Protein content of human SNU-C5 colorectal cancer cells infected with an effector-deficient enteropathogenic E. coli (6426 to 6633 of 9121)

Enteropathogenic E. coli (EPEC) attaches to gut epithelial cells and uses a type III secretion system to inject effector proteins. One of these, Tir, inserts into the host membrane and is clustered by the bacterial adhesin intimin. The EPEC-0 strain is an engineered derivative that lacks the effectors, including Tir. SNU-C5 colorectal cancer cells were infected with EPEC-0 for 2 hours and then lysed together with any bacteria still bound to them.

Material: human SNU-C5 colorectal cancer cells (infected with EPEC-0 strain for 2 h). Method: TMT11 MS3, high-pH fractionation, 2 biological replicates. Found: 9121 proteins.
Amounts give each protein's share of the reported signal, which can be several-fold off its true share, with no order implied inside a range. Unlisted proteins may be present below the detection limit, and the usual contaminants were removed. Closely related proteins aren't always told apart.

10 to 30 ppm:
  ABCB6, ATP-binding cassette sub-family B member 6
  AP1AR, AP-1 complex-associated regulatory protein
  APOBEC3F, DNA dC->dU-editing enzyme APOBEC-3F
  ARAP3, Arf-GAP with Rho-GAP domain, ANK repeat and PH domain-containing protein 3
  BCKDK, Branched-chain alpha-ketoacid dehydrogenase kinase
  CCNT2, Cyclin-T2
  CENPN, Centromere protein N
  CEP44, Centrosomal protein of 44 kDa
  CTNNAL1, Alpha-catulin
  DNAH8, Dynein axonemal heavy chain 8
  FLVCR1, Choline/ethanolamine transporter FLVCR1
  IQSEC1, IQ motif and SEC7 domain-containing protein 1
  LETMD1, LETM1 domain-containing protein 1
  MAD2L1BP, MAD2L1-binding protein
  MRPL55, Large ribosomal subunit protein mL55
  MTCL2, Microtubule cross-linking factor 2
  MTMR10, Myotubularin-related protein 10
  NAGPA, N-acetylglucosamine-1-phosphodiester alpha-N-acetylglucosaminidase
  NEK1, Serine/threonine-protein kinase Nek1
  OGFRL1, Opioid growth factor receptor-like protein 1
  psd, Phosphatidylserine decarboxylase proenzyme from Escherichia coli
  RANBP10, Ran-binding protein 10
  RESF1, Retroelement silencing factor 1
  RNF187, E3 ubiquitin-protein ligase RNF187
  SDHAF3, Succinate dehydrogenase assembly factor 3, mitochondrial
  SFXN4, Sideroflexin-4
  SPIN4, Spindlin-4
  TFE3, Transcription factor E3
  TRIM38, E3 ubiquitin-protein ligase TRIM38
  TRIML2, Probable E3 ubiquitin-protein ligase TRIML2
  TUBB6, Tubulin beta-6 chain
  YAE1, Protein YAE1 homolog
  ZCCHC7, Zinc finger CCHC domain-containing protein 7

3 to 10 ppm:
  ACTR3B, Actin-related protein 3B
  AGFG2, Arf-GAP domain and FG repeat-containing protein 2
  ALS2, Alsin
  ANKRD39, Ankyrin repeat domain-containing protein 39
  ARL5B, ADP-ribosylation factor-like protein 5B
  ARNT, Aryl hydrocarbon receptor nuclear translocator
  ASB6, Ankyrin repeat and SOCS box protein 6
  ASH1L, Histone-lysine N-methyltransferase ASH1L
  ASNSD1, Asparagine synthetase domain-containing protein 1
  ASXL1, Polycomb group protein ASXL1
  ATF7, Cyclic AMP-dependent transcription factor ATF-7
  ATRN, Attractin
  BAD, Bcl2-associated agonist of cell death
  BCL7C, B-cell CLL/lymphoma 7 protein family member C
  BRCA1, Breast cancer type 1 susceptibility protein
  BTBD1, BTB/POZ domain-containing protein 1
  C19orf25, UPF0449 protein C19orf25
  CENPI, Centromere protein I
  CENPQ, Centromere protein Q
  CLTCL1, Clathrin heavy chain 2
  cnoX, Chaperedoxin from Escherichia coli
  CRYL1, Lambda-crystallin homolog
  CST3, Cystatin-C
  cysD, Sulfate adenylyltransferase subunit 2 from Escherichia coli
  dapB, 4-hydroxy-tetrahydrodipicolinate reductase from Escherichia coli
  darP, Dual-action ribosomal maturation protein DarP from Escherichia coli
  DCUN1D4, DCN1-like protein 4
  DDX11L8, Putative ATP-dependent DNA helicase DDX11-like protein 8
  dksA, RNA polymerase-binding transcription factor DksA from Escherichia coli
  DMAC2L, ATP synthase subunit s, mitochondrial
  DPH7, Diphthine methyltransferase
  eco, Ecotin from Escherichia coli
  EEF2KMT, Protein-lysine N-methyltransferase EEF2KMT
  ENG, Endoglin
  ENTPD6, Ectonucleoside triphosphate diphosphohydrolase 6
  EPC1, Enhancer of polycomb homolog 1
  FAM234B, Protein FAM234B
  FANCA, Fanconi anemia group A protein
  FANCG, Fanconi anemia group G protein
  FASTKD3, FAST kinase domain-containing protein 3, mitochondrial
  FBXL6, F-box/LRR-repeat protein 6
  FBXW4, F-box/WD repeat-containing protein 4
  FIGNL1, Fidgetin-like protein 1
  frdA, Fumarate reductase flavoprotein subunit from Escherichia coli
  fruK, 1-phosphofructokinase from Escherichia coli
  GAA, Lysosomal alpha-glucosidase
  GALC, Galactocerebrosidase
  GALNT10, Polypeptide N-acetylgalactosaminyltransferase 10
  GCH1, GTP cyclohydrolase 1
  GLT8D1, Glycosyltransferase 8 domain-containing protein 1
  GMIP, GEM-interacting protein
  GPATCH2, G patch domain-containing protein 2
  GPN2, GPN-loop GTPase 2
  GRAMD4, GRAM domain-containing protein 4
  GUK1, Guanylate kinase
  hemE, Uroporphyrinogen decarboxylase from Escherichia coli
  HIKESHI, Protein Hikeshi
  HMG20B, SWI/SNF-related matrix-associated actin-dependent regulator of chromatin subfamily E member 1-related
  HPCAL4, Hippocalcin-like protein 4
  hpt, Hypoxanthine phosphoribosyltransferase from Escherichia coli
  HSCB, Iron-sulfur cluster co-chaperone protein HscB
  HSPA12A, Heat shock 70 kDa protein 12A
  IFI30, Gamma-interferon-inducible lysosomal thiol reductase
  IFT20, Intraflagellar transport protein 20 homolog
  IL6ST, Interleukin-6 receptor subunit beta
  INO80B, INO80 complex subunit B
  INPP5B, Type II inositol 1,4,5-trisphosphate 5-phosphatase
  ISOC2, Isochorismatase domain-containing protein 2
  ispD, 2-C-methyl-D-erythritol 4-phosphate cytidylyltransferase from Escherichia coli
  JAG1, Protein jagged-1
  JMJD1C, Probable JmjC domain-containing histone demethylation protein 2C
  KANSL2, KAT8 regulatory NSL complex subunit 2
  KBTBD4, Kelch repeat and BTB domain-containing protein 4
  KCTD3, BTB/POZ domain-containing protein KCTD3
  KHK, Ketohexokinase
  KIAA0319L, Dyslexia-associated protein KIAA0319-like protein
  KIF13A, Kinesin-like protein KIF13A
  KIF5A, Kinesin heavy chain isoform 5A
  LDLRAP1, Low density lipoprotein receptor adapter protein 1
  LIMCH1, LIM and calponin homology domains-containing protein 1
  LIN9, Protein lin-9 homolog
  lptE, LPS-assembly lipoprotein LptE from Escherichia coli
  lpxA, Acyl-[acyl-carrier-protein]--UDP-N-acetylglucosamine O-acyltransferase from Escherichia coli
  MAGI1, Membrane-associated guanylate kinase, WW and PDZ domain-containing protein 1
  MAN1A1, Mannosyl-oligosaccharide 1,2-alpha-mannosidase IA
  MANEA, Glycoprotein endo-alpha-1,2-mannosidase
  MAP2K7, Dual specificity mitogen-activated protein kinase kinase 7
  MAST4, Microtubule-associated serine/threonine-protein kinase 4
  MBD4, Methyl-CpG-binding domain protein 4
  mdoD, Glucans biosynthesis protein D from Escherichia coli
  MED31, Mediator of RNA polymerase II transcription subunit 31
  MICA, MHC class I polypeptide-related sequence A
  mpl, UDP-N-acetylmuramate--L-alanyl-gamma-D-glutamyl-meso-2,6-diaminoheptandioate ligase from Escherichia coli
  mrp, Iron-sulfur cluster carrier protein from Escherichia coli
  MRPL52, Large ribosomal subunit protein mL52
  MTRF1, Peptide chain release factor 1, mitochondrial
  MZT2A, Mitotic-spindle organizing protein 2A
  NCOA3, Nuclear receptor coactivator 3
  NCOA4, Nuclear receptor coactivator 4
  NFIB, Nuclear factor 1 B-type
  nfsA, Oxygen-insensitive NADPH nitroreductase from Escherichia coli
  NHEJ1, Non-homologous end-joining factor 1
  nlpD, Murein hydrolase activator NlpD from Escherichia coli
  NR2F6, Nuclear receptor subfamily 2 group F member 6
  OPA3, Optic atrophy 3 protein
  PAGR1, PAXIP1-associated glutamate-rich protein 1
  PDCD7, Programmed cell death protein 7
  PERP, p53 apoptosis effector related to PMP-22
  PHKG2, Phosphorylase b kinase gamma catalytic chain, liver/testis isoform
  PIMREG, Protein PIMREG
  PLD3, 5'-3' exonuclease PLD3
  PLEKHA7, Pleckstrin homology domain-containing family A member 7
  plsB, Glycerol-3-phosphate acyltransferase from Escherichia coli
  proB, Glutamate 5-kinase from Escherichia coli
  PTPN14, Tyrosine-protein phosphatase non-receptor type 14
  purR, HTH-type transcriptional repressor PurR from Escherichia coli
  RABAC1, Prenylated Rab acceptor protein 1
  RALGAPA2, Ral GTPase-activating protein subunit alpha-2
  RC3H2, Roquin-2
  rdgC, Recombination-associated protein RdgC from Escherichia coli
  RFFL, E3 ubiquitin-protein ligase rififylin
  RHOBTB3, Rho-related BTB domain-containing protein 3
  RNF169, E3 ubiquitin-protein ligase RNF169
  RNPC3, RNA-binding region-containing protein 3
  RSAD1, Radical S-adenosyl methionine domain-containing protein 1, mitochondrial
  rsfS, Ribosomal silencing factor RsfS from Escherichia coli
  RTEL1, Regulator of telomere elongation helicase 1
  SDF2, Stromal cell-derived factor 2
  secY, Protein translocase subunit SecY from Escherichia coli
  seqA, Negative modulator of initiation of replication from Escherichia coli
  SGMS2, Phosphatidylcholine:ceramide cholinephosphotransferase 2
  SIRT5, NAD-dependent protein deacylase sirtuin-5, mitochondrial
  SLC12A6, Solute carrier family 12 member 6
  SLC9A6, Sodium/hydrogen exchanger 6
  SNX11, Sorting nexin-11
  SORL1, Sortilin-related receptor
  sppA, Protease 4 from Escherichia coli
  SPTBN5, Spectrin beta chain, non-erythrocytic 5
  stpA, DNA-binding protein StpA from Escherichia coli
  THADA, tRNA (32-2'-O)-methyltransferase regulator THADA
  TLCD4, TLC domain-containing protein 4
  TMEM59, Transmembrane protein 59
  TMEM9B, Transmembrane protein 9B
  TMPPE, Transmembrane protein with metallophosphoesterase domain
  TRABD, TraB domain-containing protein
  TRAPPC1, Trafficking protein particle complex subunit 1
  TRAPPC9, Trafficking protein particle complex subunit 9
  TRMT61B, tRNA (adenine(58)-N(1))-methyltransferase, mitochondrial
  TRPC4AP, Short transient receptor potential channel 4-associated protein
  TRPV2, Transient receptor potential cation channel subfamily V member 2
  TSEN15, tRNA-splicing endonuclease subunit Sen15
  tsx, Nucleoside-specific channel-forming protein Tsx from Escherichia coli
  ttcA, tRNA-cytidine(32) 2-sulfurtransferase from Escherichia coli
  TTYH2, Protein tweety homolog 2
  TWNK, Twinkle mtDNA helicase
  TXNIP, Thioredoxin-interacting protein
  UBN2, Ubinuclein-2
  ULK3, Serine/threonine-protein kinase ULK3
  ushA, Protein UshA from Escherichia coli
  VAMP2, Vesicle-associated membrane protein 2
  VAMP3, Vesicle-associated membrane protein 3
  VGLL4, Transcription cofactor vestigial-like protein 4
  WWTR1, WW domain-containing transcription regulator protein 1
  YBEY, Endoribonuclease YbeY
  ybeZ, PhoH-like protein from Escherichia coli
  ycaO, Ribosomal protein S12 methylthiotransferase accessory factor YcaO from Escherichia coli
  yceH, UPF0502 protein YceH from Escherichia coli
  ydcY, Uncharacterized protein YdcY from Escherichia coli
  yhbY, RNA-binding protein YhbY from Escherichia coli
  YIF1B, Protein YIF1B
  ZDHHC17, Palmitoyltransferase ZDHHC17
  ZDHHC6, Palmitoyltransferase ZDHHC6
  ZNF131, Zinc finger protein 131
  ZNF217, Zinc finger protein 217
  ZNF593, Zinc finger protein 593